**Trypanosoma cruzi ATP-dependent RNA helicase (C4B63_2g782)**

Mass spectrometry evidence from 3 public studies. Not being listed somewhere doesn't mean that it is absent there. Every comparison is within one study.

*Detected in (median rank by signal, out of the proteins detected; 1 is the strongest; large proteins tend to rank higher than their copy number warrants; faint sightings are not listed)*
* trypomastigotes	#1400 of 2300 (1 study)

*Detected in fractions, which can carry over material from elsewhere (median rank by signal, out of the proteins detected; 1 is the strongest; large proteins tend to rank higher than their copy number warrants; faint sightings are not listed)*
* cultured cells, soluble fraction	#92 of 2000 (1 study)

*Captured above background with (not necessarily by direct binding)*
* eIF4E3-GFP pull-down vs GFP alone, nutritional stress — tag pull-downs from Trypanosoma cruzi Dm28c epimastigotes expressing GFP-tagged proteins — 35× (n=3)